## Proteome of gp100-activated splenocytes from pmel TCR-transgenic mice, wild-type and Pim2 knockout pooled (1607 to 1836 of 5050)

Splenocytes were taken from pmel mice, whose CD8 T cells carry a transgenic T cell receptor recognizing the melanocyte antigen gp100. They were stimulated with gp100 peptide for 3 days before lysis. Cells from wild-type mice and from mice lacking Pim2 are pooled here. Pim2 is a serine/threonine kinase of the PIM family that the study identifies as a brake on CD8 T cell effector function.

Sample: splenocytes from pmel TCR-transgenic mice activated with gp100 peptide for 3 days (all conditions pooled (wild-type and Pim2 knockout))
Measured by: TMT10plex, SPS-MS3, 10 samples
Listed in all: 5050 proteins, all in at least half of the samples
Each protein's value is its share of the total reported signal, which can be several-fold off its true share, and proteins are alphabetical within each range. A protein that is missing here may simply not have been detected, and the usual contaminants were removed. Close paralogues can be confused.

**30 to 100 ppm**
ATP-binding cassette sub-family F member 3 (Abcf3)
3-ketoacyl-CoA thiolase A, peroxisomal (Acaa1a/Acaa1b)
Aminoacyl tRNA synthase complex-interacting multifunctional protein 2 (Aimp2)
AMP deaminase 2 (Ampd2)
AP-3 complex subunit beta-1 (Ap3b1)
Apoptotic protease-activating factor 1 (Apaf1)
Amyloid beta A4 precursor protein-binding family B member 1-interacting protein (Apbb1ip)
MICOS complex subunit Mic27 (Apool)
RNA helicase aquarius (Aqr)
Brefeldin A-inhibited guanine nucleotide-exchange protein 1 (Arfgef1)
Beta-1,4-galactosyltransferase 1 (B4galt1)
Branched-chain-amino-acid aminotransferase, mitochondrial (Bcat2)
BRCA2 and CDKN1A-interacting protein (Bccip)
Baculoviral IAP repeat-containing protein 5 (Birc5)
Ribosome biogenesis protein BRX1 homolog (Brix1)
Protein BUD31 homolog (Bud31)
Calcium/calmodulin-dependent protein kinase type II subunit delta (Camk2d)
Macrophage-capping protein (Capg)
Histone-arginine methyltransferase CARM1 (Carm1)
Carbonyl reductase [NADPH] 1 (Cbr1)
Coiled-coil domain-containing protein 82 (Ccdc82)
T-cell surface glycoprotein CD3 epsilon chain (Cd3e)
T-cell surface glycoprotein CD3 gamma chain (Cd3g)
Leukocyte surface antigen CD47 (Cd47)
Parafibromin (Cdc73)
Centrosomal protein of 55 kDa (Cep55)
CGG triplet repeat-binding protein 1 (Cggbp1)
Chromatin assembly factor 1 subunit B (Chaf1b)
CLIP-associating protein 1 (Clasp1)
ATP-dependent Clp protease proteolytic subunit, mitochondrial (Clpp)
Copine-1 (Cpne1)
Casein kinase II subunit alpha' (Csnk2a2)
Cathepsin W (Ctsw)
Cullin-1 (Cul1)
NADH-cytochrome b5 reductase 3 (Cyb5r3)
CYFIP-related Rac1 interactor A (Cyria)
DDB1- and CUL4-associated factor 1 (Dcaf1)
DDB1- and CUL4-associated factor 8 (Dcaf8)
Probable ATP-dependent RNA helicase DDX56 (Ddx56)
Dehydrogenase/reductase SDR family member 1 (Dhrs1)
5-hydroxymethyl-dUMP N-hydrolase (Dnph1)
Deoxynucleotidyltransferase terminal-interacting protein 2 (Dnttip2)
Dipeptidyl peptidase 4 (Dpp4)
Protein Dr1 (Dr1)
EH domain-containing protein 3 (Ehd3)
Translation initiation factor eIF2B subunit alpha (Eif2b1)
Translation initiation factor eIF2B subunit beta (Eif2b2)
Translation initiation factor eIF2B subunit epsilon (Eif2b5)
Eukaryotic translation initiation factor 2D (Eif2d)
Eukaryotic translation initiation factor 3 subunit K (Eif3k)
Eukaryotic translation initiation factor 4E transporter (Eif4enif1)
Eukaryotic translation initiation factor 4 gamma 3 (Eif4g3)
Elongator complex protein 2 (Elp2)
ER membrane protein complex subunit 8 (Emc8)
Epidermal growth factor receptor substrate 15-like 1 (Eps15l1)
ESF1 homolog (Esf1)
Exocyst complex component 6 (Exoc6)
Nuclease EXOG, mitochondrial (Exog)
Exosome complex component RRP45 (Exosc9)
FAS-associated factor 1 (Faf1)
Protein FAM98B (Fam98b)
Fanconi anemia group I protein homolog (Fanci)
NADPH:adrenodoxin oxidoreductase, mitochondrial (Fdxr)
Pre-mRNA 3'-end-processing factor FIP1 (Fip1l1)
Peptidyl-prolyl cis-trans isomerase FKBP1A (Fkbp1a)
Ras GTPase-activating protein-binding protein 2 (G3bp2)
Transcriptional repressor p66 alpha (Gatad2a)
DNA replication complex GINS protein PSF3 (Gins3)
Golgi-associated plant pathogenesis-related protein 1 (Glipr2)
Glomulin (Glmn)
GDP-mannose 4,6 dehydratase (Gmds)
GRIP1-associated protein 1 (Gripap1)
H-2 class II histocompatibility antigen, A beta chain (H2-Ab1)
H-2 class I histocompatibility antigen, Q7 alpha chain (H2-Q7/H2-Q9)
HEAT repeat-containing protein 3 (Heatr3)
E3 ubiquitin-protein ligase HECTD1 (Hectd1)
Porphobilinogen deaminase (Hmbs)
Hydroxymethylglutaryl-CoA lyase, mitochondrial (Hmgcl)
Very-long-chain 3-oxoacyl-CoA reductase (Hsd17b12)
Isocitrate dehydrogenase [NADP] cytoplasmic (Idh1)
Zinc finger protein Aiolos (Ikzf3)
Interleukin enhancer-binding factor 2 (Ilf2)
Type II inositol 3,4-bisphosphate 4-phosphatase (Inpp4b)
Integrator complex subunit 9 (Ints9)
Inositol 1,4,5-triphosphate receptor associated 2 (Irag2)
Importin subunit alpha-5 (Kpna1)
Protein KRI1 homolog (Kri1)
Lysosome-associated membrane glycoprotein 2 (Lamp2)
RNA polymerase-associated protein LEO1 (Leo1)
LIM and senescent cell antigen-like-containing domain protein 1 (Lims1)
Leupaxin (Lpxn)
Volume-regulated anion channel subunit LRRC8C (Lrrc8c)
Protein LSM12 (Lsm12)
Protein LZIC (Lzic)
Mucosa-associated lymphoid tissue lymphoma translocation protein 1 homolog (Malt1)
Lysosomal alpha-mannosidase (Man2b1)
Mitogen-activated protein kinase 3 (Mapk3)
Methyl-CpG-binding domain protein 3 (Mbd3)
Enoyl-[acyl-carrier-protein] reductase, mitochondrial (Mecr)
Proliferation marker protein Ki-67 (Mki67)
Malectin (Mlec)
Protein MMS22-like (Mms22l)
U3 small nucleolar ribonucleoprotein protein MPP10 (Mphosph10)
Large ribosomal subunit protein bL12m (Mrpl12)
Large ribosomal subunit protein uL3m (Mrpl3)
Large ribosomal subunit protein mL41 (Mrpl41)
Small ribosomal subunit protein mS23 (Mrps23)
Small ribosomal subunit protein mS27 (Mrps27)
Small ribosomal subunit protein mS34 (Mrps34)
Small ribosomal subunit protein bS6m (Mrps6)
Metastasis-associated protein MTA3 (Mta3)
Major vault protein (Mvp)
N-alpha-acetyltransferase 25, NatB auxiliary subunit (Naa25)
NADH dehydrogenase [ubiquinone] 1 alpha subcomplex subunit 6 (Ndufa6)
NADH dehydrogenase [ubiquinone] 1 alpha subcomplex subunit 9, mitochondrial (Ndufa9)
NADH dehydrogenase [ubiquinone] flavoprotein 1, mitochondrial (Ndufv1)
Serine/threonine-protein kinase Nek7 (Nek7)
Deaminated glutathione amidase (Nit1)
NmrA-like family domain-containing protein 1 (Nmral1)
Nucleolar protein 6 (Nol6)
Nuclear protein localization protein 4 homolog (Nploc4)
Cytosolic 5'-nucleotidase 3A (Nt5c3a)
7-methylguanosine phosphate-specific 5'-nucleotidase (Nt5c3b)
Nuclear ubiquitous casein and cyclin-dependent kinase substrate 1 (Nucks1)
Nucleoporin NUP188 (Nup188)
RNA polymerase II-associated factor 1 homolog (Paf1)
PAN2-PAN3 deadenylation complex subunit Pan3 (Pan3)
Protein mono-ADP-ribosyltransferase PARP14 (Parp14)
Pericentrin (Pcnt)
Choline-phosphate cytidylyltransferase A (Pcyt1a)
Ethanolamine-phosphate cytidylyltransferase (Pcyt2)
Programmed cell death protein 6 (Pdcd6)
2',5'-phosphodiesterase 12 (Pde12)
[Pyruvate dehydrogenase (acetyl-transferring)] kinase isozyme 1, mitochondrial (Pdk1)
PHD finger protein 6 (Phf6)
Putative phospholipase B-like 2 (Plbd2)
1-phosphatidylinositol 4,5-bisphosphate phosphodiesterase gamma-1 (Plcg1)
Mitochondrial-processing peptidase subunit beta (Pmpcb)
DNA polymerase delta subunit 3 (Pold3)
Inorganic pyrophosphatase 2, mitochondrial (Ppa2)
Serine/threonine-protein phosphatase PP1-gamma catalytic subunit (Ppp1cc)
Serine/threonine-protein phosphatase 2A 65 kDa regulatory subunit A beta isoform (Ppp2r1b)
Serine/threonine-protein phosphatase 6 regulatory subunit 1 (Ppp6r1)
Peptidylprolyl isomerase domain and WD repeat-containing protein 1 (Ppwd1)
Phosphatidylinositol 3,4,5-trisphosphate-dependent Rac exchanger 1 protein (Prex1)
cAMP-dependent protein kinase catalytic subunit alpha (Prkaca)
Serine/threonine-protein kinase PRP4 homolog (Prp4k)
Proteasome subunit beta type-5 (Psmb5)
26S proteasome non-ATPase regulatory subunit 10 (Psmd10)
Protein tyrosine phosphatase receptor type C-associated protein (Ptprcap)
Pumilio homolog 2 (Pum2)
Pseudouridylate synthase 1 homolog (Pus1)
KH domain-containing RNA-binding protein QKI (Qki)
Ras-related protein Rab-27A (Rab27a)
Ras-related protein Rab-35 (Rab35)
Ras-related protein Rab-8B (Rab8b)
Rab GTPase-binding effector protein 2 (Rabep2)
E3 ubiquitin-protein ligase RBBP6 (Rbbp6)
RNA-binding protein 15 (Rbm15)
Pre-mRNA-splicing factor RBM22 (Rbm22)
RNA-binding protein 5 (Rbm5)
RNA 3'-terminal phosphate cyclase-like protein (Rcl1)
Reticulocalbin-2 (Rcn2)
Antiviral innate immune response receptor RIG-I (Rigi)
Rho family-interacting cell polarization regulator 2 (Ripor2)
RNA polymerase II-associated protein 3 (Rpap3)
Large ribosomal subunit protein eL29 (Rpl29)
Large ribosomal subunit protein eL42 (Rpl36a)
Ribonuclease P protein subunit p30 (Rpp30)
RRP12-like protein (Rrp12)
Ribosomal L1 domain-containing protein 1 (Rsl1d1)
Sorting and assembly machinery component 50 homolog (Samm50)
Small COPII coat GTPase SAR1B (Sar1b)
Stromal cell-derived factor 2-like protein 1 (Sdf2l1)
45 kDa calcium-binding protein (Sdf4)
Succinate dehydrogenase cytochrome b560 subunit, mitochondrial (Sdhc)
Protein transport protein Sec16A (Sec16a)
Protein transport protein Sec23A (Sec23a)
Selenoprotein F (Selenof)
Leukocyte elastase inhibitor A (Serpinb1a)
SHC SH2 domain-binding protein 1 (Shcbp1)
SLAIN motif-containing protein 1 (Slain1)
Large neutral amino acids transporter small subunit 1 (Slc7a5)
SAFB-like transcription modulator (Sltm)
Survival of motor neuron-related-splicing factor 30 (Smndc1)
Synaptosomal-associated protein 29 (Snap29)
U5 small nuclear ribonucleoprotein 40 kDa protein (Snrnp40)
SNW domain-containing protein 1 (Snw1)
Sorting nexin-3 (Snx3)
Sperm-associated antigen 7 (Spag7)
C-Jun-amino-terminal kinase-interacting protein 4 (Spag9)
Signal peptidase complex subunit 2 (Spcs2)
Steroid receptor RNA activator 1 (Sra1)
Signal recognition particle subunit SRP54 (Srp54)
Signal recognition particle receptor subunit alpha (Srpra)
Serine/arginine-rich splicing factor 10 (Srsf10)
Serine/arginine-rich splicing factor 9 (Srsf9)
Signal transducer and transcription activator 6 (Stat6)
Syntaxin-binding protein 2 (Stxbp2)
Small ubiquitin-related modifier 1 (Sumo1)
TBC1 domain family member 1 (Tbc1d1)
Tuftelin-interacting protein 11 (Tfip11)
tRNA (32-2'-O)-methyltransferase regulator THADA (Thada)
tRNA (guanine(6)-N(2))-methyltransferase THUMP3 (Thumpd3)
Transmembrane 9 superfamily member 2 (Tm9sf2)
Transmembrane 9 superfamily member 3 (Tm9sf3)
Transmembrane emp24 domain-containing protein 9 (Tmed9)
Protein disulfide-isomerase TMX3 (Tmx3)
Tumor necrosis factor receptor superfamily member 18 (Tnfrsf18)
DNA topoisomerase 2-binding protein 1 (Topbp1)
Torsin-1A-interacting protein 1 (Tor1aip1)
Multifunctional methyltransferase subunit TRM112-like protein (Trmt112)
tRNA (uracil-5-)-methyltransferase homolog A (Trmt2a)
tRNA (adenine(58)-N(1))-methyltransferase non-catalytic subunit TRM6 (Trmt6)
Tumor susceptibility gene 101 protein (Tsg101)
Tubulin--tyrosine ligase-like protein 12 (Ttll12)
(E3-independent) E2 ubiquitin-conjugating enzyme UBE2O (Ube2o)
Ubiquitin-protein ligase E3A (Ube3a)
Ubiquitin carboxyl-terminal hydrolase 10 (Usp10)
U3 small nucleolar RNA-associated protein 25 homolog (Utp25)
Vesicle-associated membrane protein-associated protein B (Vapb)
Vacuolar protein-sorting-associated protein 36 (Vps36)
von Willebrand factor A domain-containing protein 5A (Vwa5a)
WD repeat-containing protein 5 (Wdr5)
Exportin-4 (Xpo4)
YLP motif-containing protein 1 (Ylpm1)
Threonylcarbamoyl-AMP synthase (Yrdc)
Zinc finger CCCH domain-containing protein 13 (Zc3h13)
AN1-type zinc finger protein 6 (Zfand6)
Zinc finger matrin-type protein 2 (Zmat2)